Leaf proteome of the Arabidopsis thaliana ciaf1-1 Complex I assembly factor mutant compared with wild-type Col-0 [1-216 of 864]

Mature rosette leaves of Arabidopsis thaliana were compared between wild-type Col-0 and the ciaf1-1 T-DNA insertion line (SALK_143656), which disrupts At1g76060. This gene encodes COMPLEX I ASSEMBLY FACTOR 1, a plant-specific LYR-domain protein of the mitochondrial matrix needed to attach the peripheral matrix arm during assembly of respiratory Complex I. Plants lacking it have no mature Complex I or supercomplex I+III and grow poorly.

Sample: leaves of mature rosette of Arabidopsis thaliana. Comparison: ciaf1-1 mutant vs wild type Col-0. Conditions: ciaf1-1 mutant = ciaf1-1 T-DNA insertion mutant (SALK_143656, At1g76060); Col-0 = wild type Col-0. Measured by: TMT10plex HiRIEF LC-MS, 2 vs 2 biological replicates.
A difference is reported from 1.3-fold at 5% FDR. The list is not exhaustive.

Of 9810 proteins compared, 537 were higher and 327 lower in “ciaf1-1 mutant” than in “Col-0”.

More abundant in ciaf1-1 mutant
F6'H1 (Feruloyl CoA ortho-hydroxylase 1): 3.4-fold, 2/2 agree; UGT71B6 (UDP-glycosyltransferase 71B6): 3.1-fold, 2/2 agree; AOX1A (Ubiquinol oxidase 1a, mitochondrial): 2.8-fold, 2/2 agree; PCR1 (Protein PLANT CADMIUM RESISTANCE 1): 2.8-fold, 2/2 agree; FLOT2 (Flotillin-like protein 2): 2.6-fold, 2/2 agree; ERDJ3A (DnaJ protein ERDJ3A): 2.5-fold, 2/2 agree; NDB2 (External alternative NAD(P)H-ubiquinone oxidoreductase B2, mitochondrial): 2.5-fold, 2/2 agree; IAN8 (Immune-associated nucleotide-binding protein 8): 2.5-fold, 2/2 agree; NPR2 (Regulatory protein NPR2): 2.5-fold, 2/2 agree; CRK7 (Cysteine-rich receptor-like protein kinase 7): 2.5-fold, 2/2 agree; AED1 (Aspartyl protease AED1): 2.4-fold, 2/2 agree; CYP71B15 (Bifunctional dihydrocamalexate synthase/camalexin synthase): 2.4-fold, 2/2 agree; MPT2 (Mitochondrial phosphate carrier protein 2, mitochondrial): 2.4-fold, 2/2 agree; UGT76B1 (UDP-glycosyltransferase 76B1): 2.4-fold, 2/2 agree; GSTU9 (Glutathione S-transferase U9): 2.4-fold, 2/2 agree; At3g07440 (Uncharacterized protein): 2.4-fold, 2/2 agree; At1g09932 (Phosphoglycerate mutase family protein): 2.4-fold, 2/2 agree; ARD1 (Acireductone dioxygenase 1): 2.3-fold, 2/2 agree.
UGT73C6 (UDP-glycosyltransferase 73C6): 2.3-fold, 2/2 agree; At3g28580 (AAA-ATPase At3g28580): 2.3-fold, 2/2 agree; At3g28540 (AAA-ATPase At3g28540): 2.3-fold, 2/2 agree; GSTU4 (Glutathione S-transferase U4): 2.3-fold, 2/2 agree; HR4 (RPW8-like protein 4): 2.3-fold, 2/2 agree; UGT73C1 (UDP-glycosyltransferase 73C1): 2.3-fold, 2/2 agree; UGT74E2 (UDP-glycosyltransferase 74E2): 2.2-fold, 2/2 agree; BIP3 (Heat shock 70 kDa protein BIP3): 2.2-fold, 2/2 agree; CYP71B36 (Cytochrome P450 71B36): 2.2-fold, 2/2 agree; BG2 (Glucan endo-1,3-beta-glucosidase, acidic isoform): 2.2-fold, 2/2 agree; RLP34 (Receptor-like protein 34): 2.2-fold, 2/2 agree; At5g35735 (Cytochrome b561 and DOMON domain-containing protein At5g35735): 2.2-fold, 2/2 agree; AKR4C8 (Aldo-keto reductase family 4 member C8): 2.1-fold, 2/2 agree; NUDT5 (Nudix hydrolase 5): 2.1-fold, 2/2 agree; LURP1 (Protein LURP1): 2.1-fold, 2/2 agree; CML40 (Probable calcium-binding protein CML40): 2.1-fold, 2/2 agree; SYP122 (Syntaxin-122): 2.1-fold, 2/2 agree; At1g24095 (Putative thiol-disulfide oxidoreductase DCC): 2.1-fold, 2/2 agree.
TAT3 (Probable aminotransferase TAT3): 2.1-fold, 2/2 agree; DMR6 (Protein DOWNY MILDEW RESISTANCE 6): 2.1-fold, 2/2 agree; AOX1C (Ubiquinol oxidase 1c, mitochondrial): 2.1-fold, 2/2 agree; RLP41 (Receptor-like protein 41): 2.1-fold, 2/2 agree; ABCB4 (ABC transporter B family member 4): 2.1-fold, 2/2 agree; HSR4 (Protein HYPER-SENSITIVITY-RELATED 4): 2.1-fold, 2/2 agree; MO2 (Monooxygenase 2): 2-fold, 2/2 agree; CRK13 (Cysteine-rich receptor-like protein kinase 13): 2-fold, 2/2 agree; NATA1 (L-ornithine N5-acetyltransferase NATA1): 2-fold, 2/2 agree; AT4G36580.1 (AAA-type ATPase family protein): 2-fold, 2/2 agree; At5g13210 (AT5g13210/T31B5_30): 2-fold, 2/2 agree; At2g26390 (Serpin-Z3): 2-fold, 2/2 agree; SBT3.5 (Subtilisin-like protease SBT3.5): 2-fold, 2/2 agree; DLO1 (Protein DMR6-LIKE OXYGENASE 1): 2-fold, 2/2 agree; VSR6 (Vacuolar-sorting receptor 6): 2-fold, 2/2 agree; NDB4 (External alternative NAD(P)H-ubiquinone oxidoreductase B4, mitochondrial): 1.9-fold, 2/2 agree; At5g38900 (Thioredoxin superfamily protein): 1.9-fold, 2/2 agree; At2g18690 (transmembrane protein): 1.9-fold, 2/2 agree.
CYP71B3 (Cytochrome P450 71B3): 1.9-fold, 2/2 agree; ABCG40 (ABC transporter G family member 40): 1.9-fold, 2/2 agree; SAG13 (Senescence-associated protein 13): 1.9-fold, 2/2 agree; NIMIN-1 (Protein NIM1-INTERACTING 1): 1.9-fold, 2/2 agree; CYP71A12 (Cytochrome P450 71A12): 1.9-fold, 2/2 agree; LOJ (Pentatricopeptide repeat-containing protein At2g39230, mitochondrial): 1.9-fold, 2/2 agree; RLP23 (Receptor like protein 23): 1.9-fold, 2/2 agree; At2g26810 (Putative methyltransferase family protein): 1.9-fold, 2/2 agree; ASE1 (Amidophosphoribosyltransferase 1, chloroplastic): 1.9-fold, 2/2 agree; At1g35710 (Probable leucine-rich repeat receptor-like protein kinase At1g35710): 1.9-fold, 2/2 agree; NRT3.1 (High-affinity nitrate transporter 3.1): 1.9-fold, 2/2 agree; At1g66090 (Disease resistance protein (TIR-NBS class)): 1.9-fold, 2/2 agree; GSTF7 (Glutathione S-transferase F7): 1.8-fold, 2/2 agree; CRK6 (Cysteine-rich receptor-like protein kinase 6): 1.8-fold, 2/2 agree; At2g18520 (Pentatricopeptide repeat-containing protein At2g18520, mitochondrial): 1.8-fold, 2/2 agree; ADK (Adenylate kinase 1, chloroplastic): 1.8-fold, 2/2 agree; PLP2 (Patatin-like protein 2): 1.8-fold, 2/2 agree; DTX47 (Protein DETOXIFICATION 47, chloroplastic): 1.8-fold, 2/2 agree.
At1g04590 (PPR containing-like protein): 1.8-fold, 2/2 agree; PARP2 (Poly [ADP-ribose] polymerase 2): 1.8-fold, 2/2 agree; RLP50 (Receptor-like protein 50): 1.8-fold, 2/2 agree; At2g14610 (Pathogenesis-related protein 1): 1.8-fold, 2/2 agree; AT3G63090.1 (Ubiquitin carboxyl-terminal hydrolase family protein): 1.8-fold, 2/2 agree; At1g80270 (Pentatricopeptide repeat-containing protein At1g80270, mitochondrial): 1.8-fold, 2/2 agree; At3g28510 (AAA-ATPase At3g28510): 1.8-fold, 2/2 agree; At4g02220 (zinc finger (MYND type) family protein / programmed cell death 2 C-terminal domain-containing protein): 1.8-fold, 2/2 agree; HSP23.5 (23.5 kDa heat shock protein, mitochondrial): 1.8-fold, 2/2 agree; ABCC3 (ABC transporter C family member 3): 1.8-fold, 2/2 agree; VSR7 (Vacuolar-sorting receptor 7): 1.8-fold, 2/2 agree; GSTL1 (Glutathione S-transferase L1): 1.8-fold, 2/2 agree; WAK3 (Wall-associated receptor kinase 3): 1.8-fold, 2/2 agree; RPS9C (Small ribosomal subunit protein uS4y): 1.8-fold, 2/2 agree; RH9 (DEAD-box ATP-dependent RNA helicase 9, mitochondrial): 1.8-fold, 2/2 agree; At5g60250 (zinc finger (C3HC4-type RING finger) family protein): 1.8-fold, 2/2 agree; AT4G37370.1 (cytochrome P450%2C family 81%2C subfamily D%2C polypeptide 8): 1.8-fold, 2/2 agree; At3g14620 (cytochrome P450%2C family 72%2C subfamily A%2C polypeptide 8): 1.8-fold, 2/2 agree.
FOX5 (Berberine bridge enzyme-like 7): 1.8-fold, 2/2 agree; At5g54720 (Ankyrin repeat family protein): 1.8-fold, 2/2 agree; At3g58520 (Ubiquitin carboxyl-terminal hydrolase family protein): 1.8-fold, 2/2 agree; GH3.15 (Indole-3-acetic acid-amido synthetase GH3.15): 1.8-fold, 2/2 agree; GLR2.7 (Glutamate receptor 2.7): 1.8-fold, 2/2 agree; UGT73C5 (UDP-glycosyltransferase 73C5): 1.8-fold, 2/2 agree; MPK11 (Mitogen-activated protein kinase 11): 1.7-fold, 2/2 agree; At4g02820 (Pentatricopeptide repeat-containing protein At4g02820, mitochondrial): 1.7-fold, 2/2 agree; CYP71B23 (Cytochrome P450 71B23): 1.7-fold, 2/2 agree; AT5G22530.1 (hypothetical protein): 1.7-fold, 2/2 agree; At3g51330 (Eukaryotic aspartyl protease family protein): 1.7-fold, 2/2 agree; At5g43450 (1-aminocyclopropane-1-carboxylate oxidase homolog 10): 1.7-fold, 2/2 agree; At5g39380 (Plant calmodulin-binding protein-like protein): 1.7-fold, 2/2 agree; EMB2217 (Pentatricopeptide repeat-containing protein At1g79490, mitochondrial): 1.7-fold, 2/2 agree; AT5G40660.1 (ATP12 protein-like protein): 1.7-fold, 2/2 agree; At2g31240 (Tetratricopeptide repeat (TPR)-like superfamily protein): 1.7-fold, 2/2 agree; At1g15870 (Mitochondrial glycoprotein family protein): 1.7-fold, 2/2 agree; HSP70-9 (Heat shock 70 kDa protein 9, mitochondrial): 1.7-fold, 2/2 agree.

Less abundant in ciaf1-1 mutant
AT5G08060.1 (furry): 3.8-fold, 2/2 agree; At1g16700 (NADH dehydrogenase [ubiquinone] iron-sulfur protein 8-B, mitochondrial): 2.8-fold, 2/2 agree; At1g76060 (LYR family of Fe/S cluster biogenesis protein): 2.7-fold, 2/2 agree; At5g11770 (NADH dehydrogenase [ubiquinone] iron-sulfur protein 7, mitochondrial): 2.7-fold, 2/2 agree; LSH10 (Protein LIGHT-DEPENDENT SHORT HYPOCOTYLS 10): 2.7-fold, 2/2 agree; At2g20360 (NADH dehydrogenase [ubiquinone] 1 alpha subcomplex subunit 9, mitochondrial): 2.4-fold, 2/2 agree; At3g03100 (Probable NADH dehydrogenase [ubiquinone] 1 alpha subcomplex subunit 12): 2.4-fold, 2/2 agree; OPT4 (Oligopeptide transporter 4): 2.3-fold, 2/2 agree; FRO1 (NADH dehydrogenase [ubiquinone] iron-sulfur protein 4, mitochondrial): 2.1-fold, 2/2 agree; At1g49975 (photosystem I reaction center subunit N): 2-fold, 2/2 agree; COR15A (Protein COLD-REGULATED 15A, chloroplastic): 2-fold, 2/2 agree; AT5G22460.1 (alpha/beta-Hydrolases superfamily protein): 2-fold, 2/2 agree.
PIP1-5 (Probable aquaporin PIP1-5): 1.9-fold, 2/2 agree; At3g12260 (NADH dehydrogenase [ubiquinone] 1 alpha subcomplex subunit 6): 1.9-fold, 2/2 agree; KIN2 (Stress-induced protein KIN2): 1.9-fold, 2/2 agree; OPT7 (Oligopeptide transporter 7): 1.9-fold, 2/2 agree; FLZ6 (FCS-Like Zinc finger 6): 1.9-fold, 2/2 agree; FHY1 (Flavin mononucleotide hydrolase 1, chloroplatic): 1.9-fold, 2/2 agree; At5g47890 (NADH dehydrogenase [ubiquinone] 1 alpha subcomplex subunit 2): 1.8-fold, 2/2 agree; AT4G02850.1 (phenazine biosynthesis PhzC/PhzF family protein): 1.8-fold, 2/2 agree; At3g46490 (2-oxoglutarate (2OG) and Fe(II)-dependent oxygenase superfamily protein): 1.8-fold, 2/2 agree; REM1.4 (Remorin 1.4): 1.8-fold, 2/2 agree; CCS (Copper chaperone for superoxide dismutase, chloroplastic/cytosolic): 1.8-fold, 2/2 agree; At5g06770 (Zinc finger CCCH domain-containing protein 52): 1.8-fold, 2/2 agree.
At4g04750 (Sugar transporter ERD6-like 14): 1.8-fold, 2/2 agree; CLT2 (Protein CLT2, chloroplastic): 1.8-fold, 2/2 agree; At5g08530 (NADH dehydrogenase [ubiquinone] flavoprotein 1, mitochondrial): 1.8-fold, 2/2 agree; ALMT5 (Aluminum-activated malate transporter 5): 1.8-fold, 2/2 agree; RD29A (Low-temperature-induced 78 kDa protein): 1.7-fold, 2/2 agree; SULTR3;1 (Sulfate transporter 3.1): 1.7-fold, 2/2 agree; NPF1.2 (Protein NRT1/ PTR FAMILY 1.2): 1.7-fold, 2/2 agree; TIFY8 (Protein TIFY 8): 1.7-fold, 2/2 agree; At1g72230 (Cupredoxin superfamily protein): 1.7-fold, 2/2 agree; CPN60B4 (Chaperonin 60 subunit beta 4, chloroplastic): 1.7-fold, 2/2 agree; At4g38090 (ribosomal protein S5 domain protein): 1.7-fold, 2/2 agree; At1g28610 (GDSL esterase/lipase At1g28610): 1.7-fold, 2/2 agree.
DTX16 (Protein DETOXIFICATION 16): 1.7-fold, 2/2 agree; SFP1 (Sugar transporter ERD6-like 17): 1.6-fold, 2/2 agree; XTH8 (Probable xyloglucan endotransglucosylase/hydrolase protein 8): 1.6-fold, 2/2 agree; LSM8 (Sm-like protein LSM8): 1.6-fold, 2/2 agree; XYN1 (Endo-1,4-beta-xylanase 1): 1.6-fold, 2/2 agree; At3g61080 (Protein-ribulosamine 3-kinase, chloroplastic): 1.6-fold, 2/2 agree; At2g06520 (photosystem II subunit X): 1.6-fold, 2/2 agree; CBL10 (Calcineurin B-like protein 10): 1.6-fold, 2/2 agree; TUBB1 (Tubulin beta-1 chain): 1.6-fold, 2/2 agree; ndhS (NAD(P)H-quinone oxidoreductase subunit S, chloroplastic): 1.6-fold, 2/2 agree; BASS4 (Probable sodium/metabolite cotransporter BASS4, chloroplastic): 1.6-fold, 2/2 agree; LSF2 (Phosphoglucan phosphatase LSF2, chloroplastic): 1.6-fold, 2/2 agree.
At4g32590 (2Fe-2S ferredoxin-like superfamily protein): 1.6-fold, 2/2 agree; At3g17380 (TRAF-like family protein): 1.6-fold, 2/2 agree; SFP2 (Sugar transporter ERD6-like 18): 1.6-fold, 2/2 agree; CSD2 (Superoxide dismutase [Cu-Zn] 2, chloroplastic): 1.6-fold, 2/2 agree; AAO (L-ascorbate oxidase): 1.6-fold, 2/2 agree; JAL23 (Jacalin-related lectin 23): 1.6-fold, 2/2 agree; XTH6 (Probable xyloglucan endotransglucosylase/hydrolase protein 6): 1.6-fold, 2/2 agree; At3g21950 (S-adenosyl-L-methionine-dependent methyltransferases superfamily protein): 1.6-fold, 2/2 agree; XTH7 (Probable xyloglucan endotransglucosylase/hydrolase protein 7): 1.6-fold, 2/2 agree; FLA15 (Fasciclin-like arabinogalactan protein 15): 1.6-fold, 2/2 agree; AGAL2 (Alpha-galactosidase 2): 1.6-fold, 2/2 agree; COR47 (Dehydrin COR47): 1.6-fold, 2/2 agree.
psbH (Photosystem II reaction center protein H): 1.6-fold, 2/2 agree; At2g47370 (Calcium-dependent phosphotriesterase superfamily protein): 1.5-fold, 2/2 agree; SBT4.14 (Subtilisin-like protease SBT4.14): 1.5-fold, 2/2 agree; PUP21 (Purine permease 21): 1.5-fold, 2/2 agree; GSTF11 (Glutathione S-transferase F11): 1.5-fold, 2/2 agree; At1g32780 (Alcohol dehydrogenase-like 3): 1.5-fold, 2/2 agree; SBT3.13 (Subtilisin-like protease SBT3.13): 1.5-fold, 2/2 agree; At4g00560 (NAD(P)-binding Rossmann-fold superfamily protein): 1.5-fold, 2/2 agree; RPI4 (Probable ribose-5-phosphate isomerase 4, chloroplastic): 1.5-fold, 2/2 agree; At4g02580 (NADH dehydrogenase [ubiquinone] flavoprotein 2, mitochondrial): 1.5-fold, 2/2 agree; XTH24 (Xyloglucan endotransglucosylase/hydrolase protein 24): 1.5-fold, 2/2 agree; PATL1 (Patellin-1): 1.5-fold, 2/2 agree.
EMB1467 (NADH dehydrogenase [ubiquinone] iron-sulfur protein 1, mitochondrial): 1.5-fold, 2/2 agree; SCPL8 (Serine carboxypeptidase-like 8): 1.5-fold, 2/2 agree; RABG3B (Ras-related protein RABG3b): 1.5-fold, 2/2 agree; PIP2-6 (Probable aquaporin PIP2-6): 1.5-fold, 2/2 agree; At1g28670 (GDSL esterase/lipase At1g28670): 1.5-fold, 2/2 agree; PSB27-2 (Photosystem II D1 precursor processing protein PSB27-H2, chloroplastic): 1.5-fold, 2/2 agree; AT2G04039.2 (DUF2996 family protein): 1.5-fold, 2/2 agree; At1g21500 ((thale cress) hypothetical protein): 1.5-fold, 2/2 agree; At1g58280 (Phosphoglycerate mutase-like protein 2): 1.5-fold, 2/2 agree; At4g32260 (ATPase%2C F0 complex%2C subunit B/B'%2C bacterial/chloroplast): 1.5-fold, 2/2 agree; At5g44600 (S-adenosyl-L-methionine-dependent methyltransferases superfamily protein): 1.5-fold, 2/2 agree; At3g17640 (Leucine-rich repeat (LRR) family protein): 1.5-fold, 2/2 agree.
At3g27770 (plant/protein): 1.5-fold, 2/2 agree; At2g30170 (Probable protein phosphatase 2C 26): 1.5-fold, 2/2 agree; At5g22580 (Stress-response A/B barrel domain-containing protein At5g22580): 1.5-fold, 2/2 agree; PSBQ2 (Oxygen-evolving enhancer protein 3-2, chloroplastic): 1.5-fold, 2/2 agree; atpH (ATP synthase subunit c, chloroplastic): 1.5-fold, 2/2 agree; CRR42 (Protein CHLORORESPIRATORY REDUCTION 42, chloroplastic): 1.5-fold, 2/2 agree; At3g61260 (Uncharacterized protein At3g61260): 1.5-fold, 2/2 agree; CYP74A (Allene oxide synthase, chloroplastic): 1.5-fold, 2/2 agree; MAN6 (Mannan endo-1,4-beta-mannosidase 6): 1.5-fold, 2/2 agree; UGT72C1 (UDP-glycosyltransferase 72C1): 1.5-fold, 2/2 agree; NIP1-2 (Aquaporin NIP1-2): 1.5-fold, 2/2 agree; PCAP1 (Plasma membrane-associated cation-binding protein 1): 1.5-fold, 2/2 agree.
GSTF4 (Glutathione S-transferase F4): 1.5-fold, 2/2 agree; PGL5 (Probable 6-phosphogluconolactonase 5): 1.4-fold, 2/2 agree; GRF11 (14-3-3-like protein GF14 omicron): 1.4-fold, 2/2 agree; ndhB1 (NAD(P)H-quinone oxidoreductase subunit 2 A, chloroplastic): 1.4-fold, 2/2 agree; At4g14740 (auxin canalization protein (DUF828)): 1.4-fold, 2/2 agree; FAP3 (Fatty-acid-binding protein 3, chloroplastic): 1.4-fold, 2/2 agree; CTL1 (Chitinase-like protein 1): 1.4-fold, 2/2 agree; At4g23670 (Polyketide cyclase/dehydrase and lipid transport superfamily protein): 1.4-fold, 2/2 agree; At3g16220 (Putative eukaryotic LigT): 1.4-fold, 2/2 agree; At5g38360 (alpha/beta-Hydrolases superfamily protein): 1.4-fold, 2/2 agree; PSBQ1 (Oxygen-evolving enhancer protein 3-1, chloroplastic): 1.4-fold, 2/2 agree; NPF8.1 (Protein NRT1/ PTR FAMILY 8.1): 1.4-fold, 2/2 agree.

The CIAF1 protein is reduced, as are several matrix-arm Complex I subunits, including the iron-sulfur proteins NDUFS4, NDUFS7 and NDUFS8 and the flavoprotein NDUFV1. Alternative oxidase AOX1A and the external NAD(P)H dehydrogenase NDB2, which can bypass Complex I, rise, which fits a mitochondrial retrograde response. Many of the other increases are stress and defence enzymes, such as UDP-glycosyltransferases, tau-class glutathione S-transferases and camalexin synthase CYP71B15.